# hypothetical protein, conserved (Tb927.10.15760), Trypanosoma brucei

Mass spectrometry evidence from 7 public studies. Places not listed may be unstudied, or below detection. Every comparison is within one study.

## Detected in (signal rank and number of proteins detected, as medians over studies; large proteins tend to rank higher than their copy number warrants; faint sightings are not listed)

- bloodstream form	#64 of 3900 (1 study)
- cultured cells	#120 of 3700 (4 studies, 73 to 250)

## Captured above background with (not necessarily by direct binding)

- anti-GFP pull-downs from cryomilled Trypanosoma brucei cells | TbVPS23 pull-down vs untagged control pull-down | 3.8-fold (n=2)
- anti-Myc pull-downs from digitonin-extracted mitochondria-enriched lysates of procyclic Trypanosoma brucei cells | mtTF1-myc pull-down (tetracycline-induced) vs uninduced control pull-down | quantified only in mtTF1-myc induced (n=3)